## SM 31:1

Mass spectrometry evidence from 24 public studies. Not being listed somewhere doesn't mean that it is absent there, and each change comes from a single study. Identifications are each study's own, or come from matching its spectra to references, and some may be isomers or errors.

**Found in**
  blood plasma (Homo sapiens) [10 studies]
  blood serum (Homo sapiens) [3 studies]
  sciatic nerve (Mus musculus) [3 studies]
  Huh-7 Lok cells (Homo sapiens) [2 studies]
  kidney (Mus musculus) [2 studies]
  blood plasma (Mus musculus) [2 studies]
  Huh7 cells (Homo sapiens) [1 study]
  subcutaneous adipose tissue (Homo sapiens) [1 study]
  skeletal muscle (Homo sapiens) [1 study]
  muscle (Homo sapiens) [1 study]
  breast milk (Homo sapiens) [1 study]
  prostate (Homo sapiens) [1 study]
  umbilical cord blood plasma (Homo sapiens) [1 study]
  cord blood plasma (Homo sapiens) [1 study]
  retina (Mus musculus) [1 study]
  dorsal root ganglion (Mus musculus) [1 study]
  macrophages (Mus musculus) [1 study]
  blood plasma (Rattus norvegicus) [1 study]
  supraspinatus muscle (Rattus norvegicus) [1 study]

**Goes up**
  high-fat diet vs control diet, at 24 weeks, in dorsal root ganglia of male C57BL/6 mice: 2.2x (n=10)

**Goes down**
  diet reversal to 10% fat vs continued high-fat diet, at 24 weeks, in dorsal root ganglia of male C57BL/6 mice: 2.1x (n=10)

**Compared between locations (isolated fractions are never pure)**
  cord blood vs first trimester maternal plasma, in Homo sapiens: 2.2x lower (n=44)